**GLRX3 – Glutaredoxin-3, Homo sapiens (entries 1 to 262 of 1048)**

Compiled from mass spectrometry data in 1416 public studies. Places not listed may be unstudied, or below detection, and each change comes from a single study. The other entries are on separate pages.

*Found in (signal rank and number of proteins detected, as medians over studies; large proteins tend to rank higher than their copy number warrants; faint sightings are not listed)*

- iPSC-derived midbrain progenitor cells  no. 56 of 6700 (1 study)
- SNU-423 cells  no. 130 of 6600 (1 study)
- lymphoma cell lines  no. 220 of 9100 (1 study)
- A549-ACE2 cells (Homo sapiens with Severe acute respiratory syndrome-related coronavirus)  no. 200 of 5700 (1 study)
- OVCAR-8 cells  no. 220 of 6000 (3 studies, 220 to 970)
- urothelial cells (Homo sapiens with BK polyomavirus)  no. 240 of 7500 (1 study)
- urothelial cells  no. 240 of 7500 (1 study)
- renal proximal tubular epithelial cells (Homo sapiens with BK polyomavirus)  no. 250 of 7500 (1 study)
- renal proximal tubular epithelial cells  no. 260 of 7500 (1 study)
- LN-18 cells  no. 150 of 2300 (1 study)
- low-grade serous ovarian cancer cells  no. 180 of 3400 (1 study)
- HEK293A cells  no. 210 of 4400 (1 study)
- HEK293 Flp-In cells  no. 300 of 8400 (1 study)
- cultured breast cell line  no. 320 of 6900 (1 study)
- MDA-MB-436 cells  no. 160 of 1600 (1 study)
- AGS cells  no. 280 of 5300 (3 studies, 270 to 710)
- MDA-MB-415 cells  no. 260 of 4000 (1 study)
- SK-MEL-147 cells  no. 380 of 8000 (1 study)
- brain endothelial cells  no. 400 of 8500 (1 study)
- cancer cell lines  no. 360 of 6900 (2 studies, 280 to 440)
- 1321N1 cells  no. 460 of 11000 (1 study)
- OV81.2 cells  no. 380 of 7200 (1 study)
- lung endothelial cells  no. 420 of 8500 (1 study)
- SNU-C5 cells (Homo sapiens with Escherichia coli)  no. 440 of 9100 (1 study)
- Flp-In 293 cells  no. 400 of 7700 (1 study)
- kidney endothelial cells  no. 430 of 8500 (1 study)
- DU145 cells  no. 370 of 6200 (2 studies, 320 to 420)
- WPMY-1 cells  no. 260 of 3100 (1 study)
- SKOV3-IP1 cells  no. 370 of 6300 (1 study)
- SNU-C5 cells  no. 420 of 8000 (1 study)
- hippocampal graft (Homo sapiens with Mus musculus)  no. 420 of 7600 (1 study)
- Huh1 cells  no. 370 of 5900 (2 studies, 310 to 420)
- Panc-1 cells  no. 360 of 5600 (8 studies, middle half 260 to 470)
- RC-K8 cells  no. 430 of 7800 (1 study)
- imBMEP-A cells  no. 290 of 3500 (1 study)
- HCC1937 cells  no. 310 of 4100 (1 study)
- MNT-1 cells  no. 370 of 5800 (2 studies, 170 to 570)
- HGEK-16 gingival keratinocytes (Homo sapiens with Aggregatibacter aphrophilus with Aggregatibacter actinomycetemcomitans)  no. 280 of 3300 (1 study)
- A549 cells (Homo sapiens with Influenza A virus)  no. 410 of 7100 (4 studies, 360 to 2000)
- EGI-1 cells  no. 380 of 5800 (1 study)
- Panc 10.05 cells  no. 380 of 5500 (1 study)
- T-ALL cells  no. 440 of 7500 (1 study)
- blood outgrowth endothelial cells  no. 470 of 8300 (1 study)
- HGEK-16 gingival keratinocytes (Homo sapiens with Aggregatibacter aphrophilus)  no. 300 of 3300 (1 study)
- HEL cells  no. 380 of 5500 (1 study)
- SK-MEL-2 cells  no. 420 of 6600 (1 study)
- pancreatic cancer cell lines  no. 310 of 3500 (1 study)
- U251 cells  no. 390 of 5400 (3 studies, 390 to 730)
- neural stem cells  no. 490 of 8400 (2 studies, 430 to 550)
- EBC-1 cells  no. 380 of 5000 (2 studies, 210 to 550)
- mammary epithelial and breast cancer cell lines  no. 360 of 4300 (1 study)
- CaOV3 cells  no. 400 of 5000 (1 study)
- 293T cells (Homo sapiens with Severe acute respiratory syndrome coronavirus 2)  no. 490 of 7600 (1 study)
- low-grade serous ovarian carcinoma cell lines  no. 420 of 5500 (1 study)
- SUM159PT cells  no. 420 of 5600 (5 studies, 250 to 1700)
- cholangiocytes  no. 490 of 7500 (1 study)
- tumor-associated macrophages  no. 390 of 4700 (2 studies, 280 to 500)
- A549-ACE2 cells (Homo sapiens with Severe acute respiratory syndrome coronavirus 2)  no. 430 of 5700 (3 studies, 210 to 1200)
- SET-2 cells  no. 450 of 5900 (1 study)
- liver endothelial cells  no. 540 of 8400 (1 study)
- cardiac endothelial cells  no. 540 of 8400 (1 study)
- BLM cells  no. 520 of 7700 (1 study)
- fibroblasts (Homo sapiens with human cytomegalovirus)  no. 480 of 6600 (1 study)
- ES-2 cells  no. 410 of 4800 (1 study)
- PSN1 cells  no. 560 of 8900 (1 study)
- SeAx cells  no. 350 of 3500 (1 study)
- RD cells  no. 530 of 7700 (2 studies, 270 to 790)
- JSQ-3 cells  no. 340 of 3300 (1 study)
- aortic smooth muscle cells  no. 440 of 5300 (1 study)
- A375 cells  no. 460 of 5600 (16 studies, middle half 320 to 630)
- LUHMES cells  no. 420 of 4700 (2 studies, 310 to 530)
- A549-ACE2 cells  no. 460 of 5700 (3 studies, 190 to 1300)
- A431 cells  no. 480 of 6200 (4 studies, 250 to 1700)
- GAMG cells  no. 510 of 7000 (2 studies, 480 to 550)
- trophectoderm-like cells  no. 580 of 8600 (1 study)
- stem cell-derived cerebral organoids  no. 460 of 5600 (1 study)
- HGEK-16 gingival keratinocytes (Homo sapiens with Aggregatibacter actinomycetemcomitans)  no. 360 of 3300 (1 study)
- red blood cells  no. 180 of 800 (4 studies, 110 to 260)
- NB1 cells  no. 570 of 8300 (2 studies, 340 to 800)
- LS1034 cells  no. 560 of 7900 (1 study)
- H441 cells  no. 550 of 7600 (3 studies, 480 to 960)
- JeKo-1 cells  no. 470 of 5500 (1 study)
- A549 cells (Homo sapiens with Simian adenovirus Y25 with Severe acute respiratory syndrome coronavirus 2)  no. 510 of 6400 (1 study)
- NIH:OVCAR-3 cells  no. 450 of 4900 (1 study)
- NCI-H1975 cells  no. 470 of 5500 (2 studies, 430 to 520)
- A549 cells  no. 500 of 6200 (33 studies, middle half 350 to 600)
- PANC-1 and stellate cell co-culture  no. 300 of 2200 (1 study)
- NCI-H660 cells  no. 630 of 9500 (1 study)
- hematopoietic stem cells  no. 380 of 3500 (1 study)
- differentiated neural progenitor cells  no. 500 of 5900 (1 study)
- Huh-7 Lunet cells  no. 340 of 2700 (1 study)
- SQ20B cells  no. 370 of 3200 (1 study)
- JHOC-5 cells  no. 540 of 6900 (2 studies, 440 to 640)
- OVSAHO cells  no. 460 of 5000 (1 study)
- epithelial cells  no. 350 of 2900 (1 study)
- cortical neurons  no. 300 of 2200 (1 study)
- NCI-H2030 cells  no. 490 of 5600 (2 studies, 350 to 640)
- A549 cells (Homo sapiens with Influenza B virus)  no. 480 of 5300 (1 study)
- ACH-3P cells  no. 340 of 2600 (1 study)
- SKM-1 cells  no. 520 of 6000 (1 study)
- UT-7 cells  no. 510 of 5900 (1 study)
- SCC61 cells  no. 390 of 3300 (1 study)
- A1847 cells  no. 450 of 4400 (1 study)
- OPM-2 cells  no. 610 of 8100 (1 study)
- trophoblast stem cells  no. 490 of 5200 (2 studies, 350 to 630)
- Caco-2 cells (Homo sapiens with Severe acute respiratory syndrome coronavirus 2)  no. 490 of 5100 (4 studies, 420 to 570)
- A549 cells (Homo sapiens with Severe acute respiratory syndrome coronavirus 2)  no. 440 of 4100 (4 studies, 240 to 510)
- RPE1 cells  no. 380 of 3000 (5 studies, 280 to 980)
- BeWo b30 cells  no. 440 of 4000 (1 study)
- bronchial epithelial cells (Homo sapiens with Severe acute respiratory syndrome-related coronavirus)  no. 510 of 5400 (1 study)
- iPSC-derived cardiomyocyte differentiation culture  no. 460 of 4400 (1 study)
- T-REx-293 cells  no. 580 of 7100 (2 studies, 420 to 750)
- reticulocytes  no. 240 of 1200 (1 study)
- A2780 cells  no. 550 of 6100 (4 studies, 400 to 690)
- neural progenitor cells  no. 530 of 5700 (5 studies, 160 to 1400)
- MIA PaCa-2 cells  no. 500 of 5100 (13 studies, middle half 420 to 630)
- HD-MB03 cells  no. 470 of 4300 (2 studies, 450 to 490)
- bronchial epithelial cells (Homo sapiens with Severe acute respiratory syndrome coronavirus 2)  no. 520 of 5400 (1 study)
- urothelial tumor cells  no. 440 of 3700 (1 study)
- HEK293 cells  no. 520 of 5300 (54 studies, middle half 370 to 720)
- umbilical vein endothelial cells  no. 460 of 4100 (6 studies, 35 to 680)
- HGEK-16 gingival keratinocytes  no. 400 of 3100 (1 study)
- epidermis of skin equivalent  no. 440 of 3700 (1 study)
- cultured cancer cells  no. 660 of 8300 (1 study)
- SW480 cells  no. 580 of 6500 (9 studies, middle half 420 to 930)
- SaOS-2 cells  no. 530 of 5400 (2 studies, 270 to 800)
- hESC-derived organoids  no. 620 of 7200 (1 study)
- HEK293T cells  no. 530 of 5200 (47 studies, middle half 420 to 760)
- SK-N-BE(2) cells (Homo sapiens with Human alphaherpesvirus 3)  no. 550 of 5600 (1 study)
- KM12SM cells  no. 600 of 6700 (1 study)
- H9 embryonic stem cells  no. 500 of 4600 (1 study)
- A549-hACE2 cells (Homo sapiens with Severe acute respiratory syndrome coronavirus 2)  no. 600 of 6700 (1 study)
- NB4 cells  no. 520 of 4900 (2 studies, 460 to 580)
- OCI cells  no. 400 of 2900 (1 study)
- ACHN cells  no. 440 of 3400 (1 study)
- SW620 cells  no. 530 of 5000 (6 studies, 420 to 1100)
- Patu-T cells  no. 390 of 2800 (1 study)
- OECM-1 cells  no. 610 of 6700 (1 study)
- T24 cells  no. 500 of 4400 (4 studies, 410 to 690)
- A549-hACE2 cells  no. 620 of 6700 (1 study)
- EA.hy926 cells  no. 670 of 7900 (2 studies, 570 to 770)
- induced pluripotent stem cells  no. 640 of 7000 (20 studies, middle half 380 to 780)
- HFFF-TERT fibroblasts (Homo sapiens with Human betaherpesvirus 5)  no. 640 of 7000 (2 studies, 500 to 770)
- LS180 cells  no. 800 of 11000 (1 study)
- KM12C cells  no. 630 of 6800 (1 study)
- RKO cells  no. 560 of 5200 (9 studies, middle half 360 to 890)
- iPSC-derived myoblasts  no. 580 of 5700 (1 study)
- U-87 MG cells  no. 550 of 5200 (4 studies, 420 to 1400)
- HUVEC  no. 600 of 6000 (7 studies, 310 to 700)
- OCI-AML5 cells  no. 590 of 5900 (1 study)
- PL45 cells  no. 390 of 2500 (1 study)
- microglia  no. 660 of 7200 (1 study)
- lentoid bodies  no. 730 of 8700 (1 study)
- Jurkat cells  no. 590 of 5600 (19 studies, middle half 430 to 680)
- MM6 cells  no. 600 of 5900 (1 study)
- SW1463 cells  no. 730 of 8600 (1 study)
- SK-N-BE(2)-C cells  no. 540 of 4700 (1 study)
- K562 cells  no. 600 of 5900 (23 studies, middle half 440 to 920)
- A375R cells  no. 590 of 5600 (1 study)
- pancreatic ductal adenocarcinoma cells  no. 300 of 1400 (1 study)
- MM.1S cells  no. 600 of 5600 (8 studies, middle half 540 to 690)
- lung microvascular endothelial cells  no. 550 of 4600 (1 study)
- embryonic stem cells  no. 680 of 7100 (6 studies, 380 to 1600)
- HEK293T cells (Homo sapiens with Severe acute respiratory syndrome coronavirus 2)  no. 590 of 5200 (1 study)
- H1792 cells  no. 440 of 2900 (1 study)
- mesangial cells  no. 670 of 6800 (1 study)
- IGROV1 cells  no. 580 of 5200 (1 study)
- ovarian clear cell carcinoma cells  no. 640 of 6100 (1 study)
- H1299 cells  no. 700 of 7300 (3 studies, 230 to 780)
- N/TERT keratinocytes  no. 560 of 4700 (1 study)
- triple-negative breast cancer cells  no. 390 of 2300 (1 study)
- Ramos cells  no. 550 of 4500 (5 studies, 250 to 720)
- COR-L24 cells  no. 760 of 8500 (1 study)
- LPS141 cells  no. 670 of 6600 (1 study)
- SNU-475 cells  no. 260 of 1000 (1 study)
- RS4;11 cells  no. 630 of 5800 (1 study)
- HT-29 cells  no. 700 of 7100 (6 studies, 360 to 2400)
- MelJuSo cells  no. 590 of 5000 (2 studies, 450 to 720)
- Calu-3 cells (Homo sapiens with Severe acute respiratory syndrome coronavirus 2)  no. 720 of 7400 (4 studies, 490 to 890)
- Kasumi-1 cells  no. 560 of 4500 (3 studies, 440 to 890)
- cancer-associated fibroblasts  no. 680 of 6700 (2 studies, 680 to 690)
- SK-OV-3 cells  no. 530 of 3900 (5 studies, 380 to 690)
- THP-1 cells (Homo sapiens with Semliki Forest virus)  no. 590 of 4900 (1 study)
- ERα-CALUX cells  no. 580 of 4700 (1 study)
- adipose-derived stem cells  no. 470 of 3100 (1 study)
- endothelial colony forming cells  no. 780 of 8300 (1 study)
- Huh7 cells (Homo sapiens with Severe acute respiratory syndrome coronavirus 2)  no. 650 of 5900 (2 studies, 550 to 760)
- SCaBER cells  no. 630 of 5400 (1 study)
- Hep3B2.1-7 cells  no. 690 of 6600 (1 study)
- iPSC-derived neurons  no. 700 of 6800 (6 studies, 360 to 1000)
- organotypic epidermis  no. 700 of 6700 (1 study)
- HFFF2 cells (Homo sapiens with Human betaherpesvirus 5)  no. 710 of 6800 (1 study)
- KG-1 cells  no. 660 of 6000 (1 study)
- OVCAR-3 cells  no. 740 of 7300 (3 studies, 420 to 2100)
- DLD-1 cells  no. 560 of 4200 (8 studies, middle half 530 to 660)
- HBEC3-KT cells  no. 590 of 4600 (1 study)
- SK-N-BE(2) cells  no. 700 of 6600 (2 studies, 600 to 800)
- KYSE-270 cells  no. 790 of 8300 (1 study)
- HAP1 cells  no. 730 of 7000 (12 studies, middle half 640 to 990)
- SIG-M5 cells  no. 670 of 5800 (1 study)
- Caki-2 cells  no. 500 of 3300 (1 study)
- HEL92.1.7 cells  no. 670 of 5800 (1 study)
- 293T cells  no. 640 of 5400 (2 studies, 490 to 800)
- A673 cells  no. 680 of 5900 (2 studies, 640 to 710)
- AC16 cells  no. 710 of 6500 (2 studies, 580 to 850)
- MKN cells  no. 420 of 2200 (1 study)
- U1 cells (Homo sapiens with Human immunodeficiency virus 1)  no. 710 of 6400 (1 study)
- iPS cells  no. 550 of 3800 (4 studies, 350 to 690)
- HCT-15 cells  no. 680 of 5900 (2 studies, 620 to 750)
- SK-N-SH cells (Homo sapiens with Severe acute respiratory syndrome coronavirus 2)  no. 610 of 4600 (1 study)
- NT2-D1 cells  no. 620 of 4800 (1 study)
- LS174T cells  no. 620 of 4700 (2 studies, 390 to 840)
- aortic endothelial cells  no. 700 of 6100 (2 studies, 440 to 970)
- H4 neuroglioma cells  no. 530 of 3500 (1 study)
- LP-1 cells  no. 810 of 8100 (1 study)
- Ewing sarcoma xenograft tumors (Homo sapiens with Mus musculus)  no. 680 of 5600 (1 study)
- HUVEC-CS cells  no. 700 of 5900 (1 study)
- UM-UC-3 cells  no. 580 of 4100 (2 studies, 310 to 860)
- PLB-985 cells  no. 700 of 5900 (1 study)
- Mono-Mac-6 cells  no. 710 of 6000 (1 study)
- MO3.13 cells  no. 460 of 2600 (2 studies, 340 to 590)
- HaCaT cells (Homo sapiens with Human alphaherpesvirus 1)  no. 700 of 5800 (1 study)
- SD-1 cells  no. 700 of 5700 (1 study)
- PL-21 cells  no. 700 of 5700 (1 study)
- HFFF-TERT fibroblasts (Homo sapiens with human cytomegalovirus)  no. 700 of 5800 (1 study)
- MEL202 R625G-DEG cells  no. 830 of 7900 (1 study)
- pericytes (Homo sapiens with Severe acute respiratory syndrome coronavirus 2)  no. 750 of 6500 (1 study)
- urothelial tumoroids  no. 580 of 3800 (1 study)
- MD55A3 cells  no. 820 of 7700 (1 study)
- H1975 cells  no. 510 of 3000 (1 study)
- intestinal epithelial cell monolayers  no. 690 of 5500 (1 study)
- 2102Ep cells  no. 530 of 3200 (1 study)
- 786-O cells  no. 380 of 1600 (3 studies, 290 to 620)
- HFE cells  no. 380 of 1700 (1 study)
- A431/CCKBR cells  no. 560 of 3500 (1 study)
- SW480 and SW620 cells  no. 570 of 3700 (1 study)
- H460 cells  no. 650 of 4800 (2 studies, 650 to 660)
- H1944 cells  no. 490 of 2700 (1 study)
- HL-60 cells  no. 640 of 4600 (6 studies, 390 to 940)
- Caco-2 cells  no. 640 of 4500 (7 studies, 380 to 790)
- tumor pericytes  no. 720 of 5600 (1 study)
- circulating osteoprogenitor cells  no. 520 of 2900 (1 study)
- RCC4 cells  no. 770 of 6300 (1 study)
- TEX cells  no. 790 of 6800 (1 study)
- keratinocytes  no. 620 of 4100 (6 studies, 420 to 1500)
- HK-2 cells (Homo sapiens with Severe acute respiratory syndrome coronavirus 2)  no. 640 of 4300 (1 study)
- hTERT RPE-1 cells  no. 820 of 7100 (3 studies, 490 to 910)
- MV4-11 cells  no. 770 of 6300 (6 studies, 640 to 1400)
- MFM223 and MDA-MB-231 cells  no. 810 of 6900 (1 study)
- iPSC-derived midbrain dopaminergic neurons  no. 800 of 6800 (2 studies, 670 to 940)
- dermal microvascular endothelial cells  no. 800 of 6700 (2 studies, 440 to 1200)
- A-498 cells  no. 710 of 5300 (2 studies, 630 to 800)
- iPSC-derived neuronal cells  no. 850 of 7600 (1 study)
- SUIT-2 cells  no. 470 of 2300 (2 studies, 420 to 520)
- HPDE cells  no. 490 of 2500 (1 study)
- naive pluripotent stem cells  no. 640 of 4300 (1 study)
- pluripotent stem cells  no. 740 of 5600 (1 study)
- LNCaP cells  no. 760 of 6000 (7 studies, 390 to 990)
- Hs 766T cells  no. 480 of 2400 (2 studies, 470 to 500)
- kidney tubular epithelial cells  no. 950 of 9200 (1 study)
- U937 cells  no. 720 of 5400 (6 studies, 670 to 1200)
- PC-3 cells  no. 750 of 5800 (10 studies, middle half 510 to 900)